LPI 22:6

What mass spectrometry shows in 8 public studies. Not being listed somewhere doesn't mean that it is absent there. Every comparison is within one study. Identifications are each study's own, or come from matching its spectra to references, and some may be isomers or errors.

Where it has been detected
* liver (Mus musculus)  2 studies
* cerebral cortex (Mus musculus)  2 studies
* cerebellum (Mus musculus)  2 studies
* medulla (Mus musculus)  2 studies
* midbrain (Mus musculus)  2 studies
* olfactory bulb (Mus musculus)  2 studies
* pons (Mus musculus)  2 studies
* skeletal muscle (Danio rerio)  1 study
* blood serum (Homo sapiens)  1 study
* heart (Mus musculus)  1 study
* kidney (Mus musculus)  1 study
* skeletal muscle (Mus musculus)  1 study
* hypothalamus (Mus musculus)  1 study
* thalamus (Mus musculus)  1 study
* Neuro2A cells (Mus musculus)  1 study

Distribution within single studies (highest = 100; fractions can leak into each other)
* Mus musculus: olfactory bulb 100, pons 49, medulla 38, midbrain 35, down to hippocampus 1

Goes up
* aged (112 weeks) vs young (8 weeks) — femoral muscle of male C57BL/6J mice — 1.7-fold (n=5)

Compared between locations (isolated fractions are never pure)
* olfactory bulb vs cerebral cortex — brain regions of 92-week-old wild-type C57BL/6N mice — 6.7-fold higher (n=15)